RHTO_03200 (Mitochondrial import inner membrane translocase subunit TIM54), Rhodotorula toruloides

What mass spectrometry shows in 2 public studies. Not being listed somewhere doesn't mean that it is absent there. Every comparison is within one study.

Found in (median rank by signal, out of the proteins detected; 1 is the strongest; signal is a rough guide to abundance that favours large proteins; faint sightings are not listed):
• cultured cells  no. 1700 of 3000 (2 studies, 1600 to 1700)

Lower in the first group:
• Rhodotorula toruloides cells grown on xylose in batch bioreactors | 120 h stationary phase vs 48 h exponential phase | 2.2x (n=3)
• Rhodotorula toruloides cells grown on xylose in batch bioreactors | 168 h late stationary phase vs 48 h exponential phase | 1.7x (n=3)